Proteins in human colorectal cancer liver metastases from formalin-fixed paraffin sections (1 to 446 of 3122)

These are liver metastases of colorectal adenocarcinoma, taken from archival formalin-fixed, paraffin-embedded surgical blocks and lysed as whole sections. The tissue contains tumour cells of intestinal origin together with stroma, inflammatory cells and some surrounding liver.

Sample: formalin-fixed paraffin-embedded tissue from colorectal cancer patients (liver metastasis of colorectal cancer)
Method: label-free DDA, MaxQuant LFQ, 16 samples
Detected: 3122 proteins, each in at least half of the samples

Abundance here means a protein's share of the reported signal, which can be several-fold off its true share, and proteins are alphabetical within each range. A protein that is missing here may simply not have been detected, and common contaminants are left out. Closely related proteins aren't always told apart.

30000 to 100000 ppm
Gene	Accession	Description
ALB	P02768	Albumin

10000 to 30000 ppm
Symbol	Protein id	Description
ACTB	P60709	Actin, cytoplasmic 1
ACTC1/ACTA1	P68032	Actin, alpha cardiac muscle 1
H4C1	P62805	Histone H4
HBA1	P69905	Hemoglobin subunit alpha
HBB	P68871	Hemoglobin subunit beta

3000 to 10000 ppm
Gene name	Protein id	Description
ACTN1	P12814	Alpha-actinin-1
ADH1B	P00325	All-trans-retinol dehydrogenase [NAD(+)] ADH1B
ALDOA	P04075	Fructose-bisphosphate aldolase A
ANXA2/ANXA2P2	P07355	Annexin A2
APOA1	P02647	Apolipoprotein A-I
ATP5F1A	P25705	ATP synthase F(1) complex subunit alpha, mitochondrial
ATP5F1B	P06576	ATP synthase F(1) complex subunit beta, mitochondrial
B4DE59	B4DE59	cDNA FLJ60424, highly similar to Junction plakoglobin
C3	P01024	Complement C3
COL6A3	P12111	Collagen alpha-3(VI) chain
CPS1	P31327	Carbamoyl-phosphate synthase [ammonia], mitochondrial
DEFA3/DEFA1	P59666	Neutrophil defensin 3
EEF1A1	P68104	Elongation factor 1-alpha 1
EEF2	P13639	Elongation factor 2
ENO1	P06733	Alpha-enolase
FBN1	P35555	Fibrillin-1
FGB	P02675	Fibrinogen beta chain
FLNA	P21333	Filamin-A
FN1	P02751	Fibronectin
FTL	P02792	Ferritin light chain
GAPDH	P04406	Glyceraldehyde-3-phosphate dehydrogenase
H2AC14/H2AC12/H2AJ/…	Q99878	Histone H2A type 1-J
H2BC21/H2BC3/H2BC17/…	Q16778	Histone H2B type 2-E
H3-3A/H3-5	P84243	Histone H3.3
HSP90AB1	P08238	Heat shock protein HSP 90-beta
HSP90B1	P14625	Endoplasmin
HSPA8	P11142	Heat shock cognate 71 kDa protein
HSPD1	P10809	60 kDa heat shock protein, mitochondrial
KRT18	P05783	Keratin, type I cytoskeletal 18
KRT8	P05787	Keratin, type II cytoskeletal 8
LDHA	P00338	L-lactate dehydrogenase A chain
MDH2	P40926	Malate dehydrogenase, mitochondrial
MYH9	A0A0U4BW16	Myosin-9
PGK1	P00558	Phosphoglycerate kinase 1
PKM	P14618	Pyruvate kinase PKM
PPIA	P62937	Peptidyl-prolyl cis-trans isomerase A
S100A6	P06703	Protein S100-A6
TF	P02787	Serotransferrin
TPI1	P60174	Triosephosphate isomerase
TUBA1B	P68363	Tubulin alpha-1B chain
TUBB4B	P68371	Tubulin beta-4B chain
VIM	P08670	Vimentin

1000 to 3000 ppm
Symbol	Accession	Description
A2M	P01023	Alpha-2-macroglobulin
ACAA2	P42765	3-ketoacyl-CoA thiolase, mitochondrial
ACAT1	P24752	Acetyl-CoA acetyltransferase, mitochondrial
ACTN4	O43707	Alpha-actinin-4
ACTR3	P61158	Actin-related protein 3
AGR2	O95994	Anterior gradient protein 2 homolog
AHCY	P23526	Adenosylhomocysteinase
AHNAK	Q09666	Neuroblast differentiation-associated protein AHNAK
ALDH1A1	P00352	Aldehyde dehydrogenase 1A1
ALDH2	P05091	Aldehyde dehydrogenase, mitochondrial
ANXA1	P04083	Annexin A1
ANXA4	P09525	Annexin A4
ANXA5	P08758	Annexin A5
ANXA6	P08133	Annexin A6
ARPC2	O15144	Actin-related protein 2/3 complex subunit 2
ATP1A1	P05023	Sodium/potassium-transporting ATPase subunit alpha-1
B4DVJ0	B4DVJ0	Glucose-6-phosphate isomerase
C4A	P0C0L4	Complement C4-A
CALM3/CALM2/CALM1	P0DP25	Calmodulin-3
CAP1	Q01518	Adenylyl cyclase-associated protein 1
CAT	P04040	Catalase
CCT2	P78371	T-complex protein 1 subunit beta
CCT3	P49368	T-complex protein 1 subunit gamma
CCT8	P50990	T-complex protein 1 subunit theta
CEACAM5	P06731	Cell adhesion molecule CEACAM5
CES1	P23141	Liver carboxylesterase 1
CFL1	P23528	Cofilin-1
CLTC	Q00610	Clathrin heavy chain 1
COL14A1	Q05707	Collagen alpha-1(XIV) chain
COL6A1	P12109	Collagen alpha-1(VI) chain
COL6A2	P12110	Collagen alpha-2(VI) chain
CTSD	P07339	Cathepsin D
DDX39B	Q13838	Spliceosome RNA helicase DDX39B
DHX9	Q08211	ATP-dependent RNA helicase A
DYNC1H1	Q14204	Cytoplasmic dynein 1 heavy chain 1
EEF1G	P26641	Elongation factor 1-gamma
EIF4A1	P60842	Eukaryotic initiation factor 4A-I
EMILIN1	Q9Y6C2	EMILIN-1
EPHX1	P07099	Epoxide hydrolase 1
FABP1/PRDM10	P07148	Fatty acid-binding protein, liver
FASN	P49327	Fatty acid synthase
FGA	P02671	Fibrinogen alpha chain
FGG	P02679	Fibrinogen gamma chain
FLNB	O75369	Filamin-B
FTH1	P02794	Ferritin heavy chain
GANAB	Q14697	Neutral alpha-glucosidase AB
GDI2	P50395	Rab GDP dissociation inhibitor beta
GLUD1	P00367	Glutamate dehydrogenase 1, mitochondrial
GOT2	P00505	Aspartate aminotransferase, mitochondrial
GSN	P06396	Gelsolin
GSTP1	P09211	Glutathione S-transferase P
H1-4	P10412	Histone H1.4
H3-7	Q5TEC6	Histone H3-7
HADHA	P40939	Trifunctional enzyme subunit alpha, mitochondrial
HEL-213	V9HW34	Epididymis luminal protein 213
HNRNPA2B1	P22626	Heterogeneous nuclear ribonucleoproteins A2/B1
HNRNPK	P61978	Heterogeneous nuclear ribonucleoprotein K
HNRNPM	P52272	Heterogeneous nuclear ribonucleoprotein M
HNRNPU	Q00839	Heterogeneous nuclear ribonucleoprotein U
HP	P00738	Haptoglobin
HPX	P02790	Hemopexin
HSP90AA1	P07900	Heat shock protein HSP 90-alpha
HSPA1B/HSPA1A	P0DMV9	Heat shock 70 kDa protein 1B
HSPA5	P11021	Endoplasmic reticulum chaperone BiP
HSPA9	P38646	Stress-70 protein, mitochondrial
HSPB1	P04792	Heat shock protein beta-1
HSPE1	P61604	10 kDa heat shock protein, mitochondrial
HSPG2	A0A024RAB6	
IDH2	P48735	Isocitrate dehydrogenase [NADP], mitochondrial
IGL@	Q8N355	IGL@ protein
IQGAP1	P46940	Ras GTPase-activating-like protein IQGAP1
LCP1	P13796	Plastin-2
LGALS1	P09382	Galectin-1
LGALS3	P17931	Galectin-3
LMNA	P02545	Prelamin-A/C
LRPPRC	P42704	Leucine-rich PPR motif-containing protein, mitochondrial
LUM	P51884	Lumican
MSN	P26038	Moesin
MVP	Q14764	Major vault protein
MYL6	P60660	Myosin light polypeptide 6
MYL9	P24844	Myosin regulatory light polypeptide 9
NME2	P22392	Nucleoside diphosphate kinase B
P4HB	P07237	Protein disulfide-isomerase
PDIA3	P30101	Protein disulfide-isomerase A3
PDIA4	P13667	Protein disulfide-isomerase A4
PDIA6	Q15084	Protein disulfide-isomerase A6
PEBP1	P30086	Phosphatidylethanolamine-binding protein 1
PFN1	P07737	Profilin-1
PHB1	P35232	Prohibitin 1
PHB2	Q99623	Prohibitin-2
PLEC	Q15149	Plectin
POSTN	Q15063	Periostin
PPIB	P23284	Peptidyl-prolyl cis-trans isomerase B
PRDX1	Q06830	Peroxiredoxin-1
PRDX2	P32119	Peroxiredoxin-2
PRDX6	P30041	Peroxiredoxin-6
PRELP	P51888	Prolargin
PRKDC	P78527	DNA-dependent protein kinase catalytic subunit
Q2TUW9	Q2TUW9	Lactotransferrin
Q96K68	Q96K68	cDNA FLJ14473 fis, clone MAMMA1001080, highly similar to Homo sapiens SNC73 protein (SNC73) mRNA
RACK1	P63244	Small ribosomal subunit protein RACK1
RPL4	P36578	Large ribosomal subunit protein uL4
RPL6	Q02878	Large ribosomal subunit protein eL6
RPL7A	P62424	Large ribosomal subunit protein eL8
RPN1	P04843	Dolichyl-diphosphooligosaccharide--protein glycosyltransferase subunit 1
RPS18	P62269	Small ribosomal subunit protein uS13
RPS2	P15880	Small ribosomal subunit protein uS5
RPS27A	P62979	Ubiquitin-ribosomal protein eS31 fusion protein
RPS3	P23396	Small ribosomal subunit protein uS3
RPS3A	P61247	Small ribosomal subunit protein eS1
RPS4X	P62701	Small ribosomal subunit protein eS4, X isoform
RPS9	P46781	Small ribosomal subunit protein uS4
RPSA	P08865	Small ribosomal subunit protein uS2
S100A8	P05109	Protein S100-A8
S100A9	P06702	Protein S100-A9
SERPINA1	P01009	Alpha-1-antitrypsin
SERPINH1	P50454	Serpin H1
SFPQ	P23246	Splicing factor, proline- and glutamine-rich
SLC25A5	P05141	ADP/ATP translocase 2
SOD2	P04179	Superoxide dismutase [Mn], mitochondrial
SPTAN1	Q13813	Spectrin alpha chain, non-erythrocytic 1
SPTBN1	Q01082	Spectrin beta chain, non-erythrocytic 1
TAGLN	Q01995	Transgelin
TAGLN2	P37802	Transgelin-2
TGFBI	Q15582	Transforming growth factor-beta-induced protein ig-h3
TKT	P29401	Transketolase
TLN1	Q9Y490	Talin-1
TNC	Q4LE33	
TPM1	Q6ZN40	Tropomyosin 1
TPM3	P06753	Tropomyosin alpha-3 chain
TST	Q16762	Thiosulfate sulfurtransferase
TUFM	P49411	Elongation factor Tu, mitochondrial
UBA1	P22314	Ubiquitin-like modifier-activating enzyme 1
VCL	P18206	Vinculin
VCP	P55072	Transitional endoplasmic reticulum ATPase
VTN	P04004	Vitronectin
WDR1	O75083	WD repeat-containing protein 1
XRCC6	P12956	X-ray repair cross-complementing protein 6
YWHAE	P62258	14-3-3 protein epsilon
YWHAZ	P63104	14-3-3 protein zeta/delta

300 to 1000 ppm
Gene	Accession	Protein name
A8K5T0	A8K5T0	Complement factor H
ABAT	P80404	4-aminobutyrate aminotransferase, mitochondrial
ACADVL	P49748	Very long-chain specific acyl-CoA dehydrogenase, mitochondrial
ACO1	P21399	Cytoplasmic aconitate hydratase
ACO2	Q99798	Aconitate hydratase, mitochondrial
ACSL1	P33121	Long-chain-fatty-acid--CoA ligase 1
ACTG2	P63267	Actin, gamma-enteric smooth muscle
ACTR2	P61160	Actin-related protein 2
ADH4	P08319	All-trans-retinol dehydrogenase [NAD(+)] ADH4
AGXT	P21549	Alanine--glyoxylate aminotransferase
AK2	P54819	Adenylate kinase 2, mitochondrial
AKR1A1	P14550	Aldo-keto reductase family 1 member A1
AKR1C1	Q04828	Aldo-keto reductase family 1 member C1
ALDH1B1	P30837	Aldehyde dehydrogenase X, mitochondrial
ALDH4A1	P30038	Delta-1-pyrroline-5-carboxylate dehydrogenase, mitochondrial
ALDH6A1	Q02252	Methylmalonate-semialdehyde/malonate-semialdehyde dehydrogenase [acylating], mitochondrial
ALDH9A1	P49189	4-trimethylaminobutyraldehyde dehydrogenase
ALDOB	P05062	Fructose-bisphosphate aldolase B
ANXA11	P50995	Annexin A11
ANXA3	P12429	Annexin A3
AP1B1	Q10567	AP-1 complex subunit beta-1
APMAP	Q9HDC9	Adipocyte plasma membrane-associated protein
APOB	P04114	Apolipoprotein B-100
APOE	P02649	Apolipoprotein E
ARF1/ARF3	P84077	ADP-ribosylation factor 1
ARG1	P05089	Arginase-1
ARHGDIA	P52565	Rho GDP-dissociation inhibitor 1
ARPC1A	E9PF58	Actin related protein 2/3 complex subunit 1A
ARPC4	P59998	Actin-related protein 2/3 complex subunit 4
ASL	P04424	Argininosuccinate lyase
ASS1	P00966	Argininosuccinate synthase
ATIC	P31939	Bifunctional purine biosynthesis protein ATIC
ATP2A2	P16615	Sarcoplasmic/endoplasmic reticulum calcium ATPase 2
ATP5PO	P48047	ATP synthase peripheral stalk subunit OSCP, mitochondrial
BGN	P21810	Biglycan
BLVRB	P30043	Flavin reductase (NADPH)
CA1	P00915	Carbonic anhydrase 1
CALD1	Q05682	Caldesmon
CALR	P27797	Calreticulin
CAND1	Q86VP6	Cullin-associated NEDD8-dissociated protein 1
CANX	P27824	Calnexin
CAPG	P40121	Macrophage-capping protein
CAPN1	P07384	Calpain-1 catalytic subunit
CAPZB	P47756	F-actin-capping protein subunit beta
CBR1	P16152	Carbonyl reductase [NADPH] 1
CCT4	P50991	T-complex protein 1 subunit delta
CCT5	P48643	T-complex protein 1 subunit epsilon
CCT6A	P40227	T-complex protein 1 subunit zeta
CCT7	Q99832	T-complex protein 1 subunit eta
CDH17	Q12864	Cadherin-17
CKAP4	Q07065	Cytoskeleton-associated protein 4
CKB	P12277	Creatine kinase B-type
CLIC1	O00299	Chloride intracellular channel protein 1
CLU	P10909	Clusterin
CNDP2	Q96KP4	Cytosolic non-specific dipeptidase
COL1A2	P08123	Collagen alpha-2(I) chain
COPA	P53621	Coatomer subunit alpha
CORO1A	P31146	Coronin-1A
COTL1	Q14019	Coactosin-like protein
COX2	K7WVJ5	Cytochrome c oxidase subunit 2
COX4I1	P13073	Cytochrome c oxidase subunit 4 isoform 1, mitochondrial
CP	P00450	Ceruloplasmin
CS	O75390	Citrate synthase, mitochondrial
CSE1L	P55060	Exportin-2
CSTB	P04080	Cystatin-B
CTNNA1	P35221	Catenin alpha-1
CTNNB1	P35222	Catenin beta-1
CTSB	P07858	Cathepsin B
CYB5R3	P00387	NADH-cytochrome b5 reductase 3
CYCS	P99999	Cytochrome c
DARS1	P14868	Aspartate--tRNA ligase, cytoplasmic
DCXR	Q7Z4W1	L-xylulose reductase
DDOST	P39656	Dolichyl-diphosphooligosaccharide--protein glycosyltransferase 48 kDa subunit
DDX17	Q92841	Probable ATP-dependent RNA helicase DDX17
DECR1	Q16698	2,4-dienoyl-CoA reductase [(3E)-enoyl-CoA-producing], mitochondrial
DES	P17661	Desmin
DPYSL2	Q16555	Dihydropyrimidinase-related protein 2
DPYSL3	Q14195	Dihydropyrimidinase-related protein 3
ECHS1	P30084	Enoyl-CoA hydratase, mitochondrial
EEF1D	P29692	Elongation factor 1-delta
EHHADH	Q08426	Peroxisomal bifunctional enzyme
EIF3A	Q14152	Eukaryotic translation initiation factor 3 subunit A
EIF5A/EIF5AL1	P63241	Eukaryotic translation initiation factor 5A-1
EPRS1	P07814	Bifunctional glutamate/proline--tRNA ligase
EPX	P11678	Eosinophil peroxidase
ETFA	P13804	Electron transfer flavoprotein subunit alpha, mitochondrial
ETFB	P38117	Electron transfer flavoprotein subunit beta
EZR	P15311	Ezrin
F2	P00734	Prothrombin
FBP1	Q2TU34	Fructose-1,6-bisphosphatase 1
FH	P07954	Fumarate hydratase, mitochondrial
GC	P02774	Vitamin D-binding protein
GFPT1	Q06210	Glutamine--fructose-6-phosphate aminotransferase [isomerizing] 1
GNAI2	P04899	Guanine nucleotide-binding protein G(i) subunit alpha-2
GNB1	P62873	Guanine nucleotide-binding protein G(I)/G(S)/G(T) subunit beta-1
GOT1	P17174	Aspartate aminotransferase, cytoplasmic
GRHPR	Q9UBQ7	Glyoxylate reductase/hydroxypyruvate reductase
GSTA1	P08263	Glutathione S-transferase A1
GSTK1	Q9Y2Q3	Glutathione S-transferase kappa 1
GSTO1	P78417	Glutathione S-transferase omega-1
H1-5	P16401	Histone H1.5
H2BC14/H2BC15/H2BC9	Q99879	Histone H2B type 1-M
HADH	Q16836	Hydroxyacyl-coenzyme A dehydrogenase, mitochondrial
HADHB	P55084	Trifunctional enzyme subunit beta, mitochondrial
HBD	P02042	Hemoglobin subunit delta
HEL-S-95n	V9HW89	Sorbitol dehydrogenase
HINT1	P49773	Adenosine 5'-monophosphoramidase HINT1
HK1	P19367	Hexokinase-1
HMGB1/HMGB1P1	P09429	High mobility group protein B1
HMGCS2	P54868	Hydroxymethylglutaryl-CoA synthase, mitochondrial
HNRNPA1	P09651	Heterogeneous nuclear ribonucleoprotein A1
HNRNPA3	P51991	Heterogeneous nuclear ribonucleoprotein A3
HNRNPC	P07910	Heterogeneous nuclear ribonucleoproteins C1/C2
HNRNPD	Q14103	Heterogeneous nuclear ribonucleoprotein D0
HNRNPL	P14866	Heterogeneous nuclear ribonucleoprotein L
HNRNPR	O43390	Heterogeneous nuclear ribonucleoprotein R
HSD17B10	Q99714	3-hydroxyacyl-CoA dehydrogenase type-2
HSD17B4	P51659	Peroxisomal multifunctional enzyme type 2
HYOU1	Q9Y4L1	Hypoxia up-regulated protein 1
IDH1	O75874	Isocitrate dehydrogenase [NADP] cytoplasmic
IGHG3	P01860	Immunoglobulin heavy constant gamma 3
IGHM	P01871	Immunoglobulin heavy constant mu
ILF2	Q12905	Interleukin enhancer-binding factor 2
ILF3	Q12906	Interleukin enhancer-binding factor 3
IMMT	Q16891	MICOS complex subunit MIC60
KARS1	Q15046	Lysine--tRNA ligase
KPNB1	Q14974	Importin subunit beta-1
KRT19	P08727	Keratin, type I cytoskeletal 19
LAP3	P28838	Cytosol aminopeptidase
LASP1	Q14847	LIM and SH3 domain protein 1
LDHB	P07195	L-lactate dehydrogenase B chain
LGALS4	P56470	Galectin-4
LMNB1	P20700	Lamin-B1
LTA4H	P09960	Leukotriene A-4 hydrolase
MACROH2A1	O75367	Core histone macro-H2A.1
MAP4	P27816	Microtubule-associated protein 4
MATR3	P43243	Matrin-3
MPO	P05164	Myeloperoxidase
MPST	P25325	3-mercaptopyruvate sulfurtransferase
MTCH2	Q9Y6C9	Mitochondrial carrier homolog 2
MTHFD1	P11586	C-1-tetrahydrofolate synthase, cytoplasmic
MUC2	A0A0G2JR65	Mucin 2, oligomeric mucus/gel-forming
MYH11	P35749	Myosin-11
MYH14	Q7Z406	Myosin-14
MYO1D	O94832	Unconventional myosin-Id
NCL	P19338	Nucleolin
NNT	Q13423	NAD(P) transhydrogenase, mitochondrial
NONO	Q15233	Non-POU domain-containing octamer-binding protein
NPM1	P06748	Nucleophosmin
OGDH	Q02218	2-oxoglutarate dehydrogenase complex component E1
OLFM4	Q6UX06	Olfactomedin-4
ORM2	P19652	Alpha-1-acid glycoprotein 2
PA2G4	Q9UQ80	Proliferation-associated protein 2G4
PABPC1	P11940	Polyadenylate-binding protein 1
PARK7	Q99497	Parkinson disease protein 7
PC	P11498	Pyruvate carboxylase, mitochondrial
PCBP1	Q15365	Poly(rC)-binding protein 1
PCK2	Q16822	Phosphoenolpyruvate carboxykinase [GTP], mitochondrial
PDCD6IP	Q8WUM4	Programmed cell death 6-interacting protein
PFKL	P17858	ATP-dependent 6-phosphofructokinase, liver type
PGAM1	P18669	Phosphoglycerate mutase 1
PGD	P52209	6-phosphogluconate dehydrogenase, decarboxylating
PGM1	P36871	Phosphoglucomutase-1
PLG	P00747	Plasminogen
PLOD3	O60568	Multifunctional procollagen lysine hydroxylase and glycosyltransferase LH3
PNP	P00491	Purine nucleoside phosphorylase
POTEE	Q6S8J3	POTE ankyrin domain family member E
PPA1	Q15181	Inorganic pyrophosphatase
PPP2R1A	P30153	Serine/threonine-protein phosphatase 2A 65 kDa regulatory subunit A alpha isoform
PRDX3	P30048	Thioredoxin-dependent peroxide reductase, mitochondrial
PRDX5	P30044	Peroxiredoxin-5, mitochondrial
PRKCSH	P14314	Glucosidase 2 subunit beta
PSMA1	P25786	Proteasome subunit alpha type-1
PSME1	Q06323	Proteasome activator complex subunit 1
PSME2	Q9UL46	Proteasome activator complex subunit 2
PTBP1	P26599	Polypyrimidine tract-binding protein 1
PYGB	P11216	Glycogen phosphorylase, brain form
PYGL	P06737	Glycogen phosphorylase, liver form
QARS1	P47897	Glutamine--tRNA ligase
RAB11B/RAB11A	Q15907	Ras-related protein Rab-11B
RAB5C	P51148	Ras-related protein Rab-5C
RAB7A	P51149	Ras-related protein Rab-7a
RAC1/RAC3	P63000	Ras-related C3 botulinum toxin substrate 1
RAN	P62826	GTP-binding nuclear protein Ran
RHOA	P61586	Transforming protein RhoA
RNH1	P13489	Ribonuclease inhibitor
RPL10	F8W7C6	Ribosomal protein L10
RPL10A	P62906	Large ribosomal subunit protein uL1
RPL12	P30050	Large ribosomal subunit protein uL11
RPL13	P26373	Large ribosomal subunit protein eL13
RPL14	Q6IPH7	Large ribosomal subunit protein eL14
RPL18	Q07020	Large ribosomal subunit protein eL18
RPL21	P46778	Large ribosomal subunit protein eL21
RPL23	P62829	Large ribosomal subunit protein uL14
RPL23A	P62750	Large ribosomal subunit protein uL23
RPL27	P61353	Large ribosomal subunit protein eL27
RPL27A	P46776	Large ribosomal subunit protein uL15
RPL3	P39023	Large ribosomal subunit protein uL3
RPL31	P62899	Large ribosomal subunit protein eL31
RPL5	P46777	Large ribosomal subunit protein uL18
RPL7	P18124	Large ribosomal subunit protein uL30
RPL8	P62917	Large ribosomal subunit protein uL2
RPLP0	P05388	Large ribosomal subunit protein uL10
RPN2	P04844	Dolichyl-diphosphooligosaccharide--protein glycosyltransferase subunit 2
RPS11	P62280	Small ribosomal subunit protein uS17
RPS12	P25398	Small ribosomal subunit protein eS12
RPS13	P62277	Small ribosomal subunit protein uS15
RPS14	P62263	Small ribosomal subunit protein uS11
RPS15A	P62244	Small ribosomal subunit protein uS8
RPS16	P62249	Small ribosomal subunit protein uS9
RPS19	P39019	Small ribosomal subunit protein eS19
RPS20	P60866	Small ribosomal subunit protein uS10
RPS25	P62851	Small ribosomal subunit protein eS25
RPS5	P46782	Small ribosomal subunit protein uS7
RPS7	P62081	Small ribosomal subunit protein eS7
RPS8	P62241	Small ribosomal subunit protein eS8
RRBP1	Q9P2E9	Ribosome-binding protein 1
RTCB	Q9Y3I0	RNA-splicing ligase RtcB homolog
S100A11	P31949	Protein S100-A11
S100A4	P26447	Protein S100-A4
SAMHD1	Q9Y3Z3	Deoxynucleoside triphosphate triphosphohydrolase SAMHD1
SDHA	P31040	Succinate dehydrogenase [ubiquinone] flavoprotein subunit, mitochondrial
SELENBP1	Q13228	Methanethiol oxidase
SEPTIN2	Q15019	Septin-2
SERPINA3	P01011	Alpha-1-antichymotrypsin
SERPINB1	P30740	Leukocyte elastase inhibitor
SERPINC1	P01008	Antithrombin-III
SET	Q01105	Protein SET
SHMT2	P34897	Serine hydroxymethyltransferase, mitochondrial
SLC25A13	Q9UJS0	Electrogenic aspartate/glutamate antiporter SLC25A13, mitochondrial
SLC25A3	Q00325	Solute carrier family 25 member 3
SND1	Q7KZF4	Staphylococcal nuclease domain-containing protein 1
SOD1	P00441	Superoxide dismutase [Cu-Zn]
SQOR	Q9Y6N5	Sulfide:quinone oxidoreductase, mitochondrial
STAT1	P42224	Signal transducer and activator of transcription 1-alpha/beta
STIP1	P31948	Stress-induced-phosphoprotein 1
TALDO1	P37837	Transaldolase
TCP1	P17987	T-complex protein 1 subunit alpha
TGM2	P21980	Protein-glutamine gamma-glutamyltransferase 2
TKFC	Q3LXA3	Triokinase/FMN cyclase
TPM2	P07951	Tropomyosin beta chain
TPM4	P67936	Tropomyosin alpha-4 chain
TPP1	O14773	Tripeptidyl-peptidase 1
TRAP1	Q12931	Heat shock protein 75 kDa, mitochondrial
TRIM28	Q13263	Transcription intermediary factor 1-beta
TUBB	P07437	Tubulin beta chain
TXN	P10599	Thioredoxin
TXNDC5	Q8NBS9	Thioredoxin domain-containing protein 5
TYMP	P19971	Thymidine phosphorylase
UGP2	Q16851	UTP--glucose-1-phosphate uridylyltransferase
UQCRC1	P31930	Cytochrome b-c1 complex subunit 1, mitochondrial
UQCRC2	P22695	Cytochrome b-c1 complex subunit 2, mitochondrial
VARS1	P26640	Valine--tRNA ligase
VCAN	P13611	Versican core protein
VDAC1	P21796	Non-selective voltage-gated ion channel VDAC1
VIL1	P09327	Villin-1
XRCC5	P13010	X-ray repair cross-complementing protein 5
YWHAB	P31946	14-3-3 protein beta/alpha

Several hepatocyte proteins rank highly, including carbamoyl-phosphate synthase 1, ADH1B and apolipoprotein A-I, which shows that the sections include non-tumour liver. Blood proteins such as albumin, hemoglobin, fibrinogen and complement C3 are also abundant. Glycolytic enzymes (pyruvate kinase, lactate dehydrogenase A, phosphoglycerate kinase 1, enolase) feature prominently, alongside the epithelial keratins 8 and 18.